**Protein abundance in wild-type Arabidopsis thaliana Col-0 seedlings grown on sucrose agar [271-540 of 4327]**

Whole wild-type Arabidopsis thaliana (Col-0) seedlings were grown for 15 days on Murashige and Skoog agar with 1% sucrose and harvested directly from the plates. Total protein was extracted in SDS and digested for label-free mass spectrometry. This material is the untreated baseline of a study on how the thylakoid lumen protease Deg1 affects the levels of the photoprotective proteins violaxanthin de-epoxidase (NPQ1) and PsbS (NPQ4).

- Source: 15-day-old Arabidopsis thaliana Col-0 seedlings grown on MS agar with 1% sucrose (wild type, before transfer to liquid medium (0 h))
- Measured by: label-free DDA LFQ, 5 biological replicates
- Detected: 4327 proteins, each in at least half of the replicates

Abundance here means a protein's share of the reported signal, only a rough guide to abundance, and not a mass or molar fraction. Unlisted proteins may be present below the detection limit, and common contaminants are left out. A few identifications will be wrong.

271. PDIL1-1 (Protein disulfide isomerase-like 1-1) | 0.055%
272. HSP70-3 (Heat shock 70 kDa protein 3) | 0.054%
273. RPL6B/RPL6C (Large ribosomal subunit protein eL6y) | 0.054%
274. MDH1 (Malate dehydrogenase 1, cytoplasmic) | 0.054%
275. EMB2360 (Glutathione reductase, chloroplastic) | 0.054%
276. At3g47520 (Malate dehydrogenase, chloroplastic) | 0.054%
277. CPX1 (Coproporphyrinogen-III oxidase 1, chloroplastic) | 0.054%
278. HSP70-7 (Heat shock 70 kDa protein 7, chloroplastic) | 0.054%
279. AT3G63160 | 0.054%
280. At3g52300 (ATP synthase subunit d, mitochondrial) | 0.053%
281. PSB27-1 (Photosystem II repair protein PSB27-H1, chloroplastic) | 0.053%
282. RPL15A/RPL15B (Large ribosomal subunit protein eL15z) | 0.053%
283. AHA2 (ATPase 2, plasma membrane-type) | 0.053%
284. DAP (LL-diaminopimelate aminotransferase, chloroplastic) | 0.053%
285. At2g20420 (Succinate--CoA ligase [ADP-forming] subunit beta, mitochondrial) | 0.053%
286. At1g29880 (Glycine--tRNA ligase, mitochondrial 1) | 0.052%
287. CHLI1 (Magnesium-chelatase subunit ChlI-1, chloroplastic) | 0.052%
288. MPT3 (Mitochondrial phosphate carrier protein 3, mitochondrial) | 0.052%
289. FTSH5 (ATP-dependent zinc metalloprotease FTSH 5, chloroplastic) | 0.052%
290. ALDH2B4 (Aldehyde dehydrogenase family 2 member B4, mitochondrial) | 0.052%
291. At1g70730 (Probable phosphoglucomutase, cytoplasmic 2) | 0.052%
292. HTR2/HTR4/At1g13370/… (Histone H3.1) | 0.052%
293. CYP74A (Allene oxide synthase, chloroplastic) | 0.052%
294. rps15 (Small ribosomal subunit protein uS15c) | 0.051%
295. CHLH (Magnesium-chelatase subunit ChlH, chloroplastic) | 0.05%
296. ENODL2 (Early nodulin-like protein 2) | 0.05%
297. RGGC (RGG repeats nuclear RNA binding protein C) | 0.05%
298. CRD1 (Magnesium-protoporphyrin IX monomethyl ester [oxidative] cyclase, chloroplastic) | 0.05%
299. NUCL1 (Nucleolin 1) | 0.05%
300. FER1 (Ferritin-1, chloroplastic) | 0.05%
301. FBA6 (Fructose-bisphosphate aldolase 6, cytosolic) | 0.05%
302. RPS9 (Small ribosomal subunit protein uS9c) | 0.05%
303. GAD2 (Glutamate decarboxylase 2) | 0.049%
304. LACS4 (Long chain acyl-CoA synthetase 4) | 0.049%
305. VDAC3 (Mitochondrial outer membrane protein porin 3) | 0.049%
306. RPL4D (Large ribosomal subunit protein uL4y) | 0.049%
307. At3g15360 (Thioredoxin M4, chloroplastic) | 0.049%
308. RPL29 (Large ribosomal subunit protein uL29c) | 0.048%
309. GLN1-2 (Glutamine synthetase cytosolic isozyme 1-2) | 0.048%
310. At2g10940 (At2g10940/F15K19.1) | 0.047%
311. GWD1 (Alpha-glucan water dikinase 1, chloroplastic) | 0.047%
312. RACK1A (Small ribosomal subunit protein RACK1z) | 0.047%
313. At5g01750 (Protein LURP-one-related 15) | 0.047%
314. RPL13 (Large ribosomal subunit protein uL13c) | 0.047%
315. RPL18 (Large ribosomal subunit protein uL18c) | 0.047%
316. TPP2 (Tripeptidyl-peptidase 2) | 0.047%
317. ELF5A-2 (Eukaryotic translation initiation factor 5A-2) | 0.047%
318. CHLD (Magnesium-chelatase subunit ChlD, chloroplastic) | 0.046%
319. At1g14810 (Semialdehyde dehydrogenase family protein) | 0.046%
320. At5g14910 (AT5g14910/F2G14_30) | 0.046%
321. PAP3 (Probable plastid-lipid-associated protein 3, chloroplastic) | 0.046%
322. CP33 (RNA-binding protein CP33, chloroplastic) | 0.045%
323. POP2 (Gamma-aminobutyrate transaminase POP2, mitochondrial) | 0.045%
324. AT5G17170 | 0.045%
325. SECA1 (Protein translocase subunit SECA1, chloroplastic) | 0.045%
326. IIL1 (3-isopropylmalate dehydratase large subunit, chloroplastic) | 0.045%
327. MLP423 (MLP-like protein 423) | 0.045%
328. ANN1 (Annexin D1) | 0.045%
329. At3g05900 (Uncharacterized protein) | 0.044%
330. REC1 (Protein REDUCED CHLOROPLAST COVERAGE 1) | 0.044%
331. PGDH1 (D-3-phosphoglycerate dehydrogenase 1, chloroplastic) | 0.044%
332. NDPK2 (Nucleoside diphosphate kinase II, chloroplastic) | 0.044%
333. RPL24 (Large ribosomal subunit protein uL24c) | 0.044%
334. atpI (ATP synthase subunit a, chloroplastic) | 0.044%
335. APX3 (L-ascorbate peroxidase 3) | 0.044%
336. VTE3 (2-methyl-6-phytyl-1,4-hydroquinone methyltransferase, chloroplastic) | 0.043%
337. CYP19-1 (Peptidyl-prolyl cis-trans isomerase CYP19-1) | 0.043%
338. GLYR1 (Glyoxylate/succinic semialdehyde reductase 1) | 0.043%
339. APXS (L-ascorbate peroxidase S, chloroplastic/mitochondrial) | 0.042%
340. CPN60B2 (Chaperonin 60 subunit beta 2, chloroplastic) | 0.042%
341. GSA2 (Glutamate-1-semialdehyde 2,1-aminomutase 2, chloroplastic) | 0.042%
342. PIP2-1 (Aquaporin PIP2-1) | 0.042%
343. BOU (Mitochondrial carnitine/acylcarnitine carrier-like protein) | 0.042%
344. VHA-C (V-type proton ATPase subunit C) | 0.042%
345. TIF3A1 (Eukaryotic translation initiation factor 3 subunit A) | 0.042%
346. PATL2 (Patellin-2) | 0.042%
347. PHS1 (Alpha-glucan phosphorylase 1) | 0.041%
348. AKR2A (Ankyrin repeat domain-containing protein 2A) | 0.041%
349. PAP1 (Probable plastid-lipid-associated protein 1, chloroplastic) | 0.041%
350. FFC (Signal recognition particle subunit SRP54, chloroplastic) | 0.041%
351. petD (Cytochrome b6-f complex subunit 4) | 0.041%
352. DPE2 (4-alpha-glucanotransferase DPE2) | 0.041%
353. THFS (Formate--tetrahydrofolate ligase) | 0.041%
354. WIN1 (Acetylornithine aminotransferase, chloroplastic/mitochondrial) | 0.041%
355. RPL14B (Large ribosomal subunit protein eL14y) | 0.041%
356. TIP1-2 (Aquaporin TIP1-2) | 0.041%
357. ATPC (ATP synthase subunit gamma, mitochondrial) | 0.04%
358. RPS20 (Small ribosomal subunit protein bS20c) | 0.04%
359. TUBA5 (Tubulin alpha-3 chain) | 0.04%
360. PBP1 (PYK10-binding protein 1) | 0.04%
361. CBBY (CBBY-like protein) | 0.04%
362. TIP1-1 (Aquaporin TIP1-1) | 0.04%
363. RPL7B (Large ribosomal subunit protein uL30y) | 0.039%
364. BCA4 (Beta carbonic anhydrase 4) | 0.039%
365. At3g61870 (Plant/protein) | 0.039%
366. At1g09640 (Probable elongation factor 1-gamma 1) | 0.039%
367. At2g21870 (Probable ATP synthase 24 kDa subunit, mitochondrial) | 0.039%
368. RPS6B (Small ribosomal subunit protein eS6y) | 0.039%
369. RPS3AB (Small ribosomal subunit protein eS1y) | 0.039%
370. At1g33590 (Leucine-rich repeat (LRR) family protein) | 0.039%
371. REC2 (Protein REDUCED CHLOROPLAST COVERAGE 2) | 0.038%
372. CYP18-4 (Peptidyl-prolyl cis-trans isomerase CYP18-4) | 0.038%
373. RBG8 (Glycine-rich RNA-binding protein 8) | 0.038%
374. GRF9 (14-3-3-like protein GF14 mu) | 0.038%
375. RPP2B (Large ribosomal subunit protein P2y) | 0.038%
376. MDAR2 (Monodehydroascorbate reductase 2) | 0.038%
377. LTA2 (Dihydrolipoyllysine-residue acetyltransferase component 4 of pyruvate dehydrogenase complex, chloroplastic) | 0.038%
378. RPS6A (Small ribosomal subunit protein eS6z) | 0.038%
379. HOL1 (Thiocyanate methyltransferase 1) | 0.037%
380. ALATS (Alanine--tRNA ligase) | 0.037%
381. ndhH (NAD(P)H-quinone oxidoreductase subunit H, chloroplastic) | 0.037%
382. RPS17 (Small ribosomal subunit protein uS17c) | 0.037%
383. PPL1 (PsbP-like protein 1, chloroplastic) | 0.037%
384. At3g16530 (Lectin-like protein At3g16530) | 0.037%
385. rps2 (Small ribosomal subunit protein uS2c) | 0.036%
386. RPL21 (Large ribosomal subunit protein bL21c) | 0.036%
387. RPL27 (Large ribosomal subunit protein bL27c) | 0.036%
388. HEMB1 (Delta-aminolevulinic acid dehydratase 1, chloroplastic) | 0.036%
389. GEP (Probable glutamyl endopeptidase, chloroplastic) | 0.036%
390. TS1 (Threonine synthase 1, chloroplastic) | 0.036%
391. LAP1 (Leucine aminopeptidase 1) | 0.036%
392. At4g34450 (Coatomer subunit gamma) | 0.036%
393. ACT7 (Actin-7) | 0.036%
394. OHP2 (Light-harvesting complex-like protein OHP2, chloroplastic) | 0.036%
395. AT1G70770 | 0.036%
396. At1g30230 (Elongation factor 1-delta 1) | 0.036%
397. DXR (1-deoxy-D-xylulose 5-phosphate reductoisomerase, chloroplastic) | 0.036%
398. EBP1 (ERBB-3 BINDING PROTEIN 1) | 0.035%
399. RPL19A (Large ribosomal subunit protein eL19x) | 0.035%
400. MFP1 (MAR-binding filament-like protein 1) | 0.035%
401. At5g24490 (30S ribosomal protein) | 0.035%
402. UGP2 (UTP--glucose-1-phosphate uridylyltransferase 2) | 0.035%
403. CAD9 (Probable cinnamyl alcohol dehydrogenase 9) | 0.035%
404. GLL23 (Inactive GDSL esterase/lipase-like protein 23) | 0.035%
405. AT1G17100 | 0.035%
406. RPL26A (Large ribosomal subunit protein uL24z) | 0.035%
407. PKP1 (Plastidial pyruvate kinase 1, chloroplastic) | 0.034%
408. CP29A (29 kDa ribonucleoprotein, chloroplastic) | 0.034%
409. NADP-ME2 (NADP-dependent malic enzyme 2) | 0.034%
410. PDIL2-1 (Protein disulfide-isomerase like 2-1) | 0.034%
411. RPS3AA (Small ribosomal subunit protein eS1z) | 0.034%
412. VDAC2 (Mitochondrial outer membrane protein porin 2) | 0.034%
413. PORC (Protochlorophyllide reductase C, chloroplastic) | 0.034%
414. P23-1 (Co-chaperone protein p23-1) | 0.034%
415. YchF1 (Obg-like ATPase 1) | 0.034%
416. PDH-E1 ALPHA (Pyruvate dehydrogenase E1 component subunit alpha-3, chloroplastic) | 0.034%
417. ACO1 (Aconitate hydratase 1) | 0.033%
418. CLPP5 (ATP-dependent Clp protease proteolytic subunit 5, chloroplastic) | 0.033%
419. PORB (Protochlorophyllide reductase B, chloroplastic) | 0.033%
420. RPP2A (Large ribosomal subunit protein P2z) | 0.033%
421. MSD1 (Superoxide dismutase [Mn] 1, mitochondrial) | 0.033%
422. LTP5 (Non-specific lipid-transfer protein 5) | 0.033%
423. OEP161 (Outer envelope pore protein 16-1, chloroplastic) | 0.033%
424. CPN10 (10 kDa chaperonin, mitochondrial) | 0.033%
425. ABCG36 (ABC transporter G family member 36) | 0.033%
426. ASP1 (Aspartate aminotransferase, mitochondrial) | 0.033%
427. GSTL3 (Glutathione S-transferase L3) | 0.032%
428. RPS11A (Small ribosomal subunit protein uS17z) | 0.032%
429. AED3 (Aspartyl protease AED3) | 0.032%
430. PGRL1A (PGR5-like protein 1A, chloroplastic) | 0.032%
431. EMB86 (Alanine--tRNA ligase, chloroplastic/mitochondrial) | 0.032%
432. PED1 (3-ketoacyl-CoA thiolase 2, peroxisomal) | 0.032%
433. CCaP1 (Cytosolic calcium-binding protein 1) | 0.032%
434. At3g59780 (Rhodanese/Cell cycle control phosphatase superfamily protein) | 0.032%
435. At1g09310 (T31J12.3 protein) | 0.032%
436. ASP2 (Aspartate aminotransferase, cytoplasmic isozyme 1) | 0.032%
437. At5g38660 (Uncharacterized protein At5g38660) | 0.032%
438. SVR3 (Putative elongation factor TypA-like SVR3, chloroplastic) | 0.032%
439. At1g09620 (Leucine--tRNA ligase, cytoplasmic) | 0.032%
440. RPS2B/RPS2A (Small ribosomal subunit protein uS5y/uS5u/uS5v) | 0.032%
441. AT5G44020 | 0.032%
442. CRT1 (Calreticulin-1) | 0.031%
443. PRXIIF (Peroxiredoxin-2F, mitochondrial) | 0.031%
444. RPS2C (Small ribosomal subunit protein uS5x) | 0.031%
445. At1g23190 (Probable phosphoglucomutase, cytoplasmic 1) | 0.031%
446. GPX6 (Probable phospholipid hydroperoxide glutathione peroxidase 6, mitochondrial) | 0.031%
447. PURA (Adenylosuccinate synthetase, chloroplastic) | 0.031%
448. VHA-D (V-type proton ATPase subunit D) | 0.031%
449. PNP1 (Polyribonucleotide nucleotidyltransferase 1, chloroplastic) | 0.031%
450. APXT (L-ascorbate peroxidase T, chloroplastic) | 0.031%
451. PAP2 (Probable plastid-lipid-associated protein 2, chloroplastic) | 0.031%
452. AHA1 (ATPase 1, plasma membrane-type) | 0.031%
453. At3g58140 (Phenylalanine--tRNA ligase, chloroplastic/mitochondrial) | 0.031%
454. TOC75-3 (Protein TOC75-3, chloroplastic) | 0.031%
455. PDX13 (Pyridoxal 5'-phosphate synthase subunit PDX1.3) | 0.031%
456. At4g24830 (Argininosuccinate synthase, chloroplastic) | 0.03%
457. APM1 (Aminopeptidase M1) | 0.03%
458. STR9 (Rhodanese-like domain-containing protein 9, chloroplastic) | 0.03%
459. At3g61260 (Uncharacterized protein At3g61260) | 0.03%
460. At3g13930 (Dihydrolipoyllysine-residue acetyltransferase component 2 of pyruvate dehydrogenase complex, mitochondrial) | 0.03%
461. GGAT2 (Glutamate--glyoxylate aminotransferase 2) | 0.03%
462. ACO2 (Aconitate hydratase 2, mitochondrial) | 0.03%
463. At1g62780 (Dimethylallyl, adenosine tRNA methylthiotransferase) | 0.03%
464. FQR1 (NAD(P)H dehydrogenase (quinone) FQR1) | 0.03%
465. CPN60 (Chaperonin CPN60, mitochondrial) | 0.03%
466. TIC55 (Protein TIC 55, chloroplastic) | 0.03%
467. DJ1A (Protein DJ-1 homolog A) | 0.03%
468. BAM3 (Beta-amylase 3, chloroplastic) | 0.03%
469. At2g21530 (At2g21530) | 0.029%
470. AER (NADPH-dependent oxidoreductase 2-alkenal reductase) | 0.029%
471. LHCB4.3 (Chlorophyll a-b binding protein CP29.3, chloroplastic) | 0.029%
472. At1g75280 (Isoflavone reductase homolog P3) | 0.029%
473. VIPP1 (Membrane-associated protein VIPP1, chloroplastic) | 0.029%
474. HHL1 (Protein HHL1, chloroplastic) | 0.029%
475. PPD6 (PsbP domain-containing protein 6, chloroplastic) | 0.029%
476. At2g34460 (Uncharacterized protein At2g34460, chloroplastic) | 0.029%
477. RPS15A (Small ribosomal subunit protein uS19u) | 0.029%
478. ACO3 (Aconitate hydratase 3, mitochondrial) | 0.029%
479. ALAAT1 (Alanine aminotransferase 1, mitochondrial) | 0.029%
480. HSP70-9 (Heat shock 70 kDa protein 9, mitochondrial) | 0.029%
481. RPL27AB/RPL27AC (Large ribosomal subunit protein uL15y) | 0.029%
482. GLX1 (Lactoylglutathione lyase GLX1) | 0.029%
483. CCH (Copper transport protein CCH) | 0.029%
484. TIC214 (Protein TIC 214) | 0.029%
485. GRF10 (14-3-3-like protein GF14 epsilon) | 0.028%
486. At1g17220 (Translation initiation factor IF-2, chloroplastic) | 0.028%
487. NTRC (NADPH-dependent thioredoxin reductase 3) | 0.028%
488. At1g04420 (Aldo/keto reducatase family protein) | 0.028%
489. CLPB3 (Chaperone protein ClpB3, chloroplastic) | 0.028%
490. XYL1 (Alpha-xylosidase 1) | 0.028%
491. At4g18810 (NAD(P)-binding Rossmann-fold superfamily protein) | 0.028%
492. HCF173 (Protein HIGH CHLOROPHYLL FLUORESCENCE PHENOTYPE 173, chloroplastic) | 0.028%
493. MPPalpha1 (Probable mitochondrial-processing peptidase subunit alpha-1, mitochondrial) | 0.028%
494. At2g35410 (Putative chloroplast RNA binding protein) | 0.028%
495. EMB3003 (Dihydrolipoyllysine-residue acetyltransferase component 5 of pyruvate dehydrogenase complex, chloroplastic) | 0.028%
496. At3g62530 (Uncharacterized protein At3g62530) | 0.028%
497. AT2G30200 | 0.028%
498. CPN10-2 (10 kDa chaperonin 2, chloroplastic) | 0.028%
499. OSCA3.1 (Hyperosmolality-gated Ca2+ permeable channel 3.1) | 0.028%
500. At1g24360 (3-oxoacyl-[acyl-carrier-protein] reductase, chloroplastic) | 0.027%
501. PGM2 (Probable 2,3-bisphosphoglycerate-independent phosphoglycerate mutase 2) | 0.027%
502. At3g08740 (Elongation factor P (EF-P) family protein) | 0.027%
503. At5g40450 (Uncharacterized protein At5g40450) | 0.027%
504. PDH2 (Pyruvate dehydrogenase E1 component subunit beta-1, mitochondrial) | 0.027%
505. AT5G17710 | 0.027%
506. MS2 (5-methyltetrahydropteroyltriglutamate--homocysteine methyltransferase 2) | 0.027%
507. PGI1 (Glucose-6-phosphate isomerase 1, chloroplastic) | 0.027%
508. JAL34 (Jacalin-related lectin 34) | 0.027%
509. ZEP (Zeaxanthin epoxidase, chloroplastic) | 0.027%
510. BXL1 (Beta-D-xylosidase 1) | 0.027%
511. GRF6 (14-3-3-like protein G-BOX factor 14 lambda) | 0.026%
512. CGS1 (Cystathionine gamma-synthase 1, chloroplastic) | 0.026%
513. NAI2 (TSA1-like protein) | 0.026%
514. PNSB1 (Photosynthetic NDH subunit of subcomplex B 1, chloroplastic) | 0.026%
515. DHAD (Dihydroxy-acid dehydratase, chloroplastic) | 0.026%
516. CNX1 (Calnexin homolog 1) | 0.026%
517. RPL31 (Large ribosomal subunit protein bL31c) | 0.026%
518. RAF1.1 (Rubisco accumulation factor 1.1, chloroplastic) | 0.026%
519. RPL24B/RPL24A (Large ribosomal subunit protein eL24y) | 0.026%
520. At3g54400 (Peptidase A1 domain-containing protein) | 0.026%
521. RPL18AB/RPL18AD/RPL18A1 (Large ribosomal subunit protein eL20y) | 0.026%
522. XYLA (Xylose isomerase) | 0.026%
523. HACL (2-hydroxyacyl-CoA lyase) | 0.026%
524. FD2 (Ferredoxin-2, chloroplastic) | 0.026%
525. XTH4 (Xyloglucan endotransglucosylase/hydrolase protein 4) | 0.025%
526. DIT1 (Dicarboxylate transporter 1, chloroplastic) | 0.025%
527. TIF3C1 (Eukaryotic translation initiation factor 3 subunit C) | 0.025%
528. GSH1 (Glutamate--cysteine ligase, chloroplastic) | 0.025%
529. SAHH2 (Adenosylhomocysteinase 2) | 0.025%
530. PGM1 (2,3-bisphosphoglycerate-independent phosphoglycerate mutase 1) | 0.025%
531. CCT8 (T-complex protein 1 subunit theta) | 0.025%
532. FKBP62 (Peptidyl-prolyl cis-trans isomerase FKBP62) | 0.025%
533. OMT1 (Flavone 3'-O-methyltransferase 1) | 0.025%
534. PU1 (Pullulanase 1, chloroplastic) | 0.025%
535. At1g78830 (EP1-like glycoprotein 2) | 0.025%
536. TIP2-1 (Aquaporin TIP2-1) | 0.025%
537. ERD14 (Dehydrin ERD14) | 0.025%
538. DEGP1 (Protease Do-like 1, chloroplastic) | 0.025%
539. MTHFR2 (Methylenetetrahydrofolate reductase (NADH) 2) | 0.025%
540. VHA-G1 (V-type proton ATPase subunit G1) | 0.024%